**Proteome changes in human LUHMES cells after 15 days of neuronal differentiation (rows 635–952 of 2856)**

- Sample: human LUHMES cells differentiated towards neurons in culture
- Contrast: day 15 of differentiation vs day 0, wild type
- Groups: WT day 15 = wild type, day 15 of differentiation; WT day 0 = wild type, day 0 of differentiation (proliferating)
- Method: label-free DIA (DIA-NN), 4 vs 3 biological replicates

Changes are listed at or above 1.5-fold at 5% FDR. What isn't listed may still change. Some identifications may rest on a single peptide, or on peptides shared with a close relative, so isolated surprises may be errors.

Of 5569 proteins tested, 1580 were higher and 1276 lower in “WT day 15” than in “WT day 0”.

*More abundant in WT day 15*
Glycogen synthase kinase-3 beta (GSK3B): 5-fold; Proline-rich protein 36 (PRR36): 5-fold; Phosphatidylserine lipase ABHD16A (ABHD16A): 5-fold; G-protein-signaling modulator 1 (GPSM1): 5-fold; Microtubule-associated protein 1 light chain 3 beta 2 (MAP1LC3B2/MAP1LC3B): 5-fold; Tumor protein D52 (TPD52): 5-fold; Proto-oncogene tyrosine-protein kinase Src (SRC): 5-fold; Armadillo-like helical domain-containing protein 3 (ARMH3): 5-fold; Protein FAM171A2 (FAM171A2): 4.9-fold; NADH-cytochrome b5 reductase 3 (CYB5R3): 4.9-fold; DmX-like protein 2 (DMXL2): 4.9-fold; Cell cycle control protein 50A (TMEM30A): 4.9-fold; Protein NipSnap homolog 1 (NIPSNAP1): 4.9-fold.
Actin-binding protein WASF1 (WASF1): 4.8-fold; Very long-chain specific acyl-CoA dehydrogenase, mitochondrial (ACADVL): 4.8-fold; Serine/threonine-protein phosphatase 2B catalytic subunit beta isoform (PPP3CB): 4.8-fold; Serine/arginine-rich splicing factor 12 (SRSF12): 4.8-fold; Pannexin-1 (PANX1): 4.8-fold; Kinesin-like protein KIF21A (KIF21A): 4.8-fold; Long-chain fatty acid transport protein 3 (SLC27A3): 4.8-fold; Tyrosine-protein kinase Fyn (FYN): 4.8-fold; E3 ubiquitin-protein ligase CBL (CBL): 4.8-fold; Serine/threonine-protein kinase MRCK beta (CDC42BPB): 4.7-fold; Ras-related protein Rab-8B (RAB8B): 4.7-fold; Kinesin light chain 1 (KLC1): 4.7-fold; Centrosomal protein of 170 kDa (CEP170): 4.7-fold.
Heat shock 70 kDa protein 1A (HSPA1A/HSPA1B): 4.7-fold; Exopolyphosphatase PRUNE1 (PRUNE1): 4.7-fold; Dedicator of cytokinesis protein 6 (DOCK6): 4.7-fold; Torsin-2A (TOR2A): 4.7-fold; Prosaposin (PSAP): 4.7-fold; Calpain-1 catalytic subunit (CAPN1): 4.7-fold; Cadherin-2 (CDH2): 4.7-fold; Stonin-2 (STON2): 4.7-fold; Heterochromatin protein 1-binding protein 3 (HP1BP3): 4.6-fold; Mucolipin-1 (MCOLN1): 4.5-fold; Long-chain-fatty-acid--CoA ligase 4 (ACSL4): 4.5-fold; Stromal interaction molecule 1 (STIM1): 4.5-fold; Nucleolar protein 3 (NOL3): 4.5-fold.
CD59 glycoprotein (CD59): 4.5-fold; Cytosolic purine 5'-nucleotidase (NT5C2): 4.5-fold; Guanine nucleotide-binding protein G(I)/G(S)/G(T) subunit beta-1 (GNB1): 4.5-fold; Maleylacetoacetate isomerase (GSTZ1): 4.5-fold; 1-acyl-sn-glycerol-3-phosphate acyltransferase delta (AGPAT4): 4.5-fold; Heat shock 70 kDa protein 13 (HSPA13): 4.4-fold; Probable N-acetyltransferase 14 (NAT14): 4.4-fold; 1,4-alpha-glucan-branching enzyme (GBE1): 4.4-fold; Adenylate kinase isoenzyme 1 (AK1): 4.4-fold; Neuronal membrane glycoprotein M6-b (GPM6B): 4.4-fold; Cytoplasmic dynein 1 light intermediate chain 2 (DYNC1LI2): 4.4-fold; RAB11-binding protein RELCH (RELCH): 4.4-fold; Guanine nucleotide-binding protein G(I)/G(S)/G(T) subunit beta-2 (GNB2): 4.3-fold.
Caspase-6 (CASP6): 4.3-fold; TP53-binding protein 1 (TP53BP1): 4.3-fold; RING finger and SPRY domain-containing protein 1 (RSPRY1): 4.3-fold; Lysosomal acid glucosylceramidase (GBA1): 4.3-fold; 5'-3' exonuclease PLD3 (PLD3): 4.3-fold; Tubulin beta-2B chain (TUBB2B): 4.3-fold; ELKS/Rab6-interacting/CAST family member 1 (ERC1): 4.3-fold; Beta-galactosidase (GLB1): 4.2-fold; Tectonin beta-propeller repeat-containing protein 1 (TECPR1): 4.2-fold; Clathrin light chain B (CLTB): 4.2-fold; Tubulin alpha-1C chain (TUBA1C): 4.2-fold; Tubulin-specific chaperone cofactor E-like protein (TBCEL): 4.2-fold; Intracellular hyaluronan-binding protein 4 (HABP4): 4.2-fold.
Isocitrate dehydrogenase [NADP] cytoplasmic (IDH1): 4.2-fold; AP-2 complex subunit alpha-1 (AP2A1): 4.2-fold; Paxillin (PXN): 4.2-fold; Solute carrier family 12 member 9 (SLC12A9): 4.2-fold; Liprin-alpha-3 (PPFIA3): 4.2-fold; Glucose-6-phosphate 1-dehydrogenase (G6PD): 4.2-fold; MAGUK p55 subfamily member 2 (MPP2): 4.2-fold; HCLS1-binding protein 3 (HS1BP3): 4.1-fold; Oxysterol-binding protein-related protein 8 (OSBPL8): 4.1-fold; Glutathione S-transferase Mu 2 (GSTM2): 4.1-fold; Protein phosphatase 1E (PPM1E): 4.1-fold; Xaa-Pro aminopeptidase 1 (XPNPEP1): 4.1-fold; Formin-like protein 2 (FMNL2): 4.1-fold.
Dystonin (DST): 4.1-fold; Calmodulin-1 (CALM1/CALM2/CALM3): 4.1-fold; Protein NDRG4 (NDRG4): 4.1-fold; 2,4-dienoyl-CoA reductase [(3E)-enoyl-CoA-producing], mitochondrial (DECR1): 4-fold; Glypican-6 (GPC6): 4-fold; Serine/threonine-protein phosphatase CPPED1 (CPPED1): 4-fold; Type 1 phosphatidylinositol 4,5-bisphosphate 4-phosphatase (PIP4P1): 4-fold; WD repeat domain phosphoinositide-interacting protein 2 (WIPI2): 4-fold; Ankyrin repeat and SAM domain-containing protein 1A (ANKS1A): 4-fold; Osteoclast-stimulating factor 1 (OSTF1): 4-fold; Serine/threonine-protein kinase 32C (STK32C): 4-fold; Ral GTPase-activating protein subunit alpha-2 (RALGAPA2): 4-fold; Tetratricopeptide repeat protein 7B (TTC7B): 3.9-fold.
Endophilin-B2 (SH3GLB2): 3.9-fold; Calmodulin-regulated spectrin-associated protein 1 (CAMSAP1): 3.9-fold; MAP kinase-activating death domain protein (MADD): 3.9-fold; Microtubule-associated protein 1 light chain 3 alpha (MAP1LC3A): 3.9-fold; Ras-related protein Rab-6A (RAB6A): 3.9-fold; Calcium-transporting ATPase type 2C member 1 (ATP2C1): 3.9-fold; GTPase NRas (NRAS): 3.9-fold; Beta-enolase (ENO3): 3.9-fold; Zinc finger protein 512 (ZNF512): 3.9-fold; Dynein light chain Tctex-type 1 (DYNLT1): 3.9-fold; Immunity-related GTPase family Q protein (IRGQ): 3.9-fold; Neutral amino acid transporter 9 (SLC38A9): 3.8-fold; DnaJ homolog subfamily C member 16 (DNAJC16): 3.8-fold.
Disks large-associated protein 4 (DLGAP4): 3.8-fold; Splicing regulator ARVCF (ARVCF): 3.8-fold.

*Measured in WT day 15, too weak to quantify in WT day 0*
Phosphatidylinositide phosphatase SAC2 (INPP5F): 4/4 replicates; Ferry endosomal RAB5 effector complex subunit 3 (FERRY3): 4/4 replicates; Voltage-dependent calcium channel beta subunit-associated regulatory protein (CBARP): 4/4 replicates; Huntingtin-interacting protein 1-related protein (HIP1R): 4/4 replicates; Polyisoprenoid diphosphate/phosphate phosphohydrolase PLPP6 (PLPP6): 4/4 replicates; Protein C19orf12 (C19orf12): 4/4 replicates; Pterin-4-alpha-carbinolamine dehydratase 2 (PCBD2): 4/4 replicates; Syntaxin-2 (STX2): 4/4 replicates; Adhesion G protein-coupled receptor L1 (ADGRL1): 4/4 replicates; Synaptotagmin-6 (SYT6): 4/4 replicates; Plexin-B1 (PLXNB1): 4/4 replicates; Zinc finger FYVE domain-containing protein 1 (ZFYVE1): 4/4 replicates; Bifunctional epoxide hydrolase 2 (EPHX2): 4/4 replicates; Amyloid-beta A4 precursor protein-binding family A member 1 (APBA1): 4/4 replicates; Leucine-rich repeat and calponin homology domain-containing protein 4 (LRCH4): 4/4 replicates; Auxilin (DNAJC6): 4/4 replicates; Clathrin coat assembly protein AP180 (SNAP91): 4/4 replicates; PEX5-related protein (PEX5L): 4/4 replicates; Krueppel-like factor 12 (KLF12): 4/4 replicates; Synaptotagmin-2 (SYT2): 4/4 replicates; Disco-interacting protein 2 homolog C (DIP2C): 4/4 replicates; Thrombospondin type-1 domain-containing protein 7B (THSD7B): 4/4 replicates; Endoplasmic reticulum lectin 1 (ERLEC1): 4/4 replicates; Sulfotransferase 4A1 (SULT4A1): 4/4 replicates; cGMP-dependent protein kinase 1 (PRKG1): 4/4 replicates; Optineurin (OPTN): 4/4 replicates; DCC-interacting protein 13-beta (APPL2): 4/4 replicates.
Receptor expression-enhancing protein 6 (REEP6): 4/4 replicates; Maestro heat-like repeat-containing protein family member 1 (MROH1): 4/4 replicates; Microtubule-associated serine/threonine-protein kinase 1 (MAST1): 4/4 replicates; Delta-aminolevulinic acid dehydratase (ALAD): 4/4 replicates; Regulating synaptic membrane exocytosis protein 3 (RIMS3): 4/4 replicates; Rap guanine nucleotide exchange factor 2 (RAPGEF2): 4/4 replicates; Leucine-rich repeat-containing protein 4B (LRRC4B): 4/4 replicates; TRAF2 and NCK-interacting protein kinase (TNIK): 4/4 replicates; Zinc finger protein 385A (ZNF385A): 4/4 replicates; Ankyrin repeat domain-containing protein 50 (ANKRD50): 4/4 replicates; RUN domain-containing protein 3B (RUNDC3B): 4/4 replicates; Keratin, type I cytoskeletal 19 (KRT19): 4/4 replicates; Semaphorin-4C (SEMA4C): 4/4 replicates; Slit homolog 1 protein (SLIT1): 4/4 replicates; Protein Shroom2 (SHROOM2): 4/4 replicates; Protein FAM177A1 (FAM177A1): 4/4 replicates; S phase cyclin A-associated protein in the endoplasmic reticulum (SCAPER): 4/4 replicates; Alsin (ALS2): 4/4 replicates; Signal-induced proliferation-associated 1-like protein 2 (SIPA1L2): 4/4 replicates; Solute carrier family 22 member 17 (SLC22A17): 4/4 replicates; E3 ubiquitin-protein ligase LRSAM1 (LRSAM1): 4/4 replicates; Calcium/calmodulin-dependent protein kinase type II subunit alpha (CAMK2A): 4/4 replicates; Arylsulfatase A (ARSA): 4/4 replicates; TNF receptor-associated factor 3 (TRAF3): 4/4 replicates; Protein EFR3 homolog B (EFR3B): 4/4 replicates; DnaJ homolog subfamily B member 2 (DNAJB2): 4/4 replicates; Hydroxymethylglutaryl-CoA lyase, mitochondrial (HMGCL): 4/4 replicates.
GTP-binding protein Di-Ras1 (DIRAS1): 4/4 replicates; Synaptic vesicle membrane protein VAT-1 homolog-like (VAT1L): 4/4 replicates; Phospholipid scramblase 3 (PLSCR3): 4/4 replicates; Protocadherin alpha-8 (PCDHA8): 4/4 replicates; Semaphorin-6D (SEMA6D): 4/4 replicates; Ankyrin-1 (ANK1): 4/4 replicates; Nectin-1 (NECTIN1): 4/4 replicates; Kinesin heavy chain isoform 5A (KIF5A): 4/4 replicates; Neurosecretory protein VGF (VGF): 4/4 replicates; Sodium/calcium exchanger 2 (SLC8A2): 4/4 replicates; TNF receptor-associated factor 6 (TRAF6): 4/4 replicates; Glia-derived nexin (SERPINE2): 4/4 replicates; Voltage-dependent L-type calcium channel subunit beta-1 (CACNB1): 4/4 replicates; GEM-interacting protein (GMIP): 4/4 replicates; Syntaxin-5 (STX5): 4/4 replicates; Protein OSCP1 (OSCP1): 4/4 replicates; Protein kinase C gamma type (PRKCG): 4/4 replicates; Transmembrane protein 178B (TMEM178B): 4/4 replicates; Gamma-aminobutyric acid type B receptor subunit 1 (GABBR1): 4/4 replicates; SH3 and PX domain-containing protein 2A (SH3PXD2A): 4/4 replicates; Dehydrogenase/reductase SDR family member 1 (DHRS1): 4/4 replicates; Protocadherin-17 (PCDH17): 4/4 replicates; Caskin-1 (CASKIN1): 4/4 replicates; Ras-related protein Ral-B (RALB): 4/4 replicates; Beta-chimaerin (CHN2): 4/4 replicates; Small VCP/p97-interacting protein (SVIP): 4/4 replicates; Vezatin (VEZT): 4/4 replicates.
Protocadherin beta-2 (PCDHB2): 4/4 replicates; Serine/threonine-protein kinase WNK3 (WNK3): 4/4 replicates; WD repeat-containing protein 44 (WDR44): 4/4 replicates; C-X-C chemokine receptor type 4 (CXCR4): 4/4 replicates; Coiled-coil domain-containing glutamate-rich protein 2 (CCER2): 4/4 replicates; Sphingomyelin phosphodiesterase (SMPD1): 4/4 replicates; Choline transporter-like protein 5 (SLC44A5): 4/4 replicates; Single-strand selective monofunctional uracil DNA glycosylase (SMUG1): 4/4 replicates; Ankyrin repeat and MYND domain-containing protein 2 (ANKMY2): 4/4 replicates; Brefeldin A-inhibited guanine nucleotide-exchange protein 3 (ARFGEF3): 4/4 replicates; Palmitoyl thioesterase CPT1C (CPT1C): 4/4 replicates; Hexosaminidase D (HEXD): 4/4 replicates; Cytochrome b-245 chaperone 1 (CYBC1): 4/4 replicates; Metabotropic glutamate receptor 2 (GRM2): 4/4 replicates; Signal peptide, CUB and EGF-like domain-containing protein 1 (SCUBE1): 4/4 replicates; Myomegalin (PDE4DIP): 4/4 replicates; Ras-associated and pleckstrin homology domains-containing protein 1 (RAPH1): 4/4 replicates; F-box only protein 42 (FBXO42): 4/4 replicates; NPC intracellular cholesterol transporter 2 (NPC2): 4/4 replicates; E3 ubiquitin-protein ligase TRIM32 (TRIM32): 4/4 replicates; Polypeptide N-acetylgalactosaminyltransferase 17 (GALNT17): 4/4 replicates; Protein YIPF6 (YIPF6): 4/4 replicates; Glycylpeptide N-tetradecanoyltransferase 2 (NMT2): 4/4 replicates; Calcium-binding protein 39-like (CAB39L): 4/4 replicates; Calmodulin-regulated spectrin-associated protein 3 (CAMSAP3): 4/4 replicates.

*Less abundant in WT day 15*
Mitochondrial intermediate peptidase (MIPEP): 4.1-fold; WD repeat-containing protein 43 (WDR43): 4.1-fold; HEAT repeat-containing protein 1 (HEATR1): 4.1-fold; RNA cytidine acetyltransferase (NAT10): 4.1-fold; Deoxyuridine 5'-triphosphate nucleotidohydrolase, mitochondrial (DUT): 4.1-fold; Ankyrin repeat domain-containing protein 54 (ANKRD54): 4.1-fold; Glycine amidinotransferase, mitochondrial (GATM): 4-fold; p21-activated protein kinase-interacting protein 1 (PAK1IP1): 4-fold; Periodic tryptophan protein 2 homolog (PWP2): 4-fold; Surfeit locus protein 2 (SURF2): 4-fold; ESF1 homolog (ESF1): 4-fold; DNA polymerase delta catalytic subunit (POLD1): 4-fold; Induced myeloid leukemia cell differentiation protein Mcl-1 (MCL1): 4-fold; ATP-dependent RNA helicase DDX51 (DDX51): 4-fold; DNA (cytosine-5)-methyltransferase 1 (DNMT1): 4-fold; Cyclin-H (CCNH): 4-fold; Bystin (BYSL): 4-fold; CCAAT/enhancer-binding protein zeta (CEBPZ): 4-fold; Structural maintenance of chromosomes protein 2 (SMC2): 3.9-fold; ATP-dependent DNA helicase Q5 (RECQL5): 3.9-fold; Cadherin-15 (CDH15): 3.9-fold; NAD(P)H dehydrogenase [quinone] 1 (NQO1): 3.9-fold; Nucleolar protein 10 (NOL10): 3.9-fold; Condensin-2 complex subunit D3 (NCAPD3): 3.9-fold; Splicing factor C9orf78 (C9orf78): 3.9-fold; Mitochondrial import inner membrane translocase subunit Tim8 B (TIMM8B): 3.9-fold.
DNA polymerase delta subunit 2 (POLD2): 3.9-fold; Cyclin-L2 (CCNL2): 3.9-fold; Nucleolar protein 11 (NOL11): 3.9-fold; Cyclin-dependent kinase 7 (CDK7): 3.9-fold; ATP-dependent RNA helicase DDX54 (DDX54): 3.9-fold; Probable ATP-dependent RNA helicase DDX49 (DDX49): 3.9-fold; Nucleolar complex protein 2 homolog (NOC2L): 3.9-fold; Transcription termination factor 3, mitochondrial (MTERF3): 3.9-fold; High mobility group nucleosome-binding domain-containing protein 5 (HMGN5): 3.8-fold; Multifunctional methyltransferase subunit TRM112-like protein (TRMT112): 3.8-fold; Ribosomal L1 domain-containing protein 1 (RSL1D1): 3.8-fold; Ribosome biogenesis protein BRX1 homolog (BRIX1): 3.8-fold; Pseudouridylate synthase 1 homolog (PUS1): 3.8-fold; Leucine-rich repeat-containing protein 58 (LRRC58): 3.8-fold; Epidermal growth factor-like protein 7 (EGFL7): 3.8-fold; RNA-binding protein 28 (RBM28): 3.8-fold; Ribosome biogenesis regulatory protein homolog (RRS1): 3.8-fold; Nucleolar GTP-binding protein 2 (GNL2): 3.8-fold; Exosome complex component RRP46 (EXOSC5): 3.8-fold; Glycogen phosphorylase, liver form (PYGL): 3.8-fold; Heat shock protein 105 kDa (HSPH1): 3.8-fold; Programmed cell death protein 2 (PDCD2): 3.8-fold; U3 small nucleolar RNA-associated protein 18 homolog (UTP18): 3.8-fold; Deoxycytidylate deaminase (DCTD): 3.8-fold; FAST kinase domain-containing protein 2, mitochondrial (FASTKD2): 3.8-fold; Chromosome-associated kinesin KIF4A (KIF4A): 3.8-fold.
Mini-chromosome maintenance complex-binding protein (MCMBP): 3.7-fold; DnaJ homolog subfamily C member 7 (DNAJC7): 3.7-fold; ATP-binding cassette sub-family F member 2 (ABCF2): 3.7-fold; Kinetochore-associated protein 1 (KNTC1): 3.7-fold; Active regulator of SIRT1 (RPS19BP1): 3.7-fold; 2-(3-amino-3-carboxypropyl)histidine synthase subunit 1 (DPH1): 3.7-fold; Activator of basal transcription 1 (ABT1): 3.7-fold; Ribosome biogenesis protein BMS1 homolog (BMS1): 3.7-fold; Something about silencing protein 10 (UTP3): 3.7-fold; Ribosome-recycling factor, mitochondrial (MRRF): 3.7-fold; Histone-lysine N-methyltransferase EZH2 (EZH2): 3.7-fold; Testis-specific Y-encoded protein 9 (TSPY9/TSPY2/TSPY3/…): 3.7-fold; Glucoside xylosyltransferase 1 (GXYLT1): 3.7-fold; Suppressor of SWI4 1 homolog (PPAN): 3.7-fold; Ribosomal RNA processing protein 1 homolog B (RRP1B): 3.7-fold; Serine/threonine-protein kinase ATR (ATR): 3.6-fold; Methylosome subunit pICln (CLNS1A): 3.6-fold; DNA-directed RNA polymerase III subunit RPC5 (POLR3E): 3.6-fold; Tyrosine-protein phosphatase non-receptor type 2 (PTPN2): 3.6-fold; Replication factor C subunit 3 (RFC3): 3.6-fold; WD repeat and HMG-box DNA-binding protein 1 (WDHD1): 3.6-fold; U3 small nucleolar RNA-associated protein 15 homolog (UTP15): 3.6-fold; Nucleolar complex protein 3 homolog (NOC3L): 3.6-fold; Protein SDA1 homolog (SDAD1): 3.6-fold; Diphosphoinositol polyphosphate phosphohydrolase 2 (NUDT4): 3.6-fold; Lymphoid-specific helicase (HELLS): 3.6-fold.
Large subunit GTPase 1 homolog (LSG1): 3.6-fold; Probable ATP-dependent RNA helicase DDX52 (DDX52): 3.6-fold; ATP-dependent RNA helicase DDX18 (DDX18): 3.6-fold; Annexin A11 (ANXA11): 3.6-fold; Mpv17-like protein 2 (MPV17L2): 3.6-fold; Kinesin-like protein KIF23 (KIF23): 3.5-fold; WD repeat-containing protein 36 (WDR36): 3.5-fold; Chromatin assembly factor 1 subunit B (CHAF1B): 3.5-fold; Importin-11 (IPO11): 3.5-fold; Protein RRP5 homolog (PDCD11): 3.5-fold; Midasin (MDN1): 3.5-fold; E3 ubiquitin-protein ligase ZNF598 (ZNF598): 3.5-fold; Proline-rich protein 3 (PRR3): 3.5-fold; Protein arginine N-methyltransferase 3 (PRMT3): 3.5-fold; Replication factor C subunit 1 (RFC1): 3.5-fold; Gem-associated protein 4 (GEMIN4): 3.5-fold; Cerebellin-4 (CBLN4): 3.5-fold; Ubiquitin carboxyl-terminal hydrolase 13 (USP13): 3.5-fold; pre-rRNA 2'-O-ribose RNA methyltransferase FTSJ3 (FTSJ3): 3.5-fold; Large neutral amino acids transporter small subunit 1 (SLC7A5): 3.4-fold; N-alpha-acetyltransferase 50 (NAA50): 3.4-fold; 2-iminobutanoate/2-iminopropanoate deaminase (RIDA): 3.4-fold; Transducin beta-like protein 3 (TBL3): 3.4-fold; Replication factor C subunit 4 (RFC4): 3.4-fold; Pseudouridylate synthase 7 homolog (PUS7): 3.4-fold; Transferrin receptor protein 1 (TFRC): 3.4-fold.
WD repeat-containing protein 3 (WDR3): 3.4-fold; Deoxynucleotidyltransferase terminal-interacting protein 2 (DNTTIP2): 3.4-fold.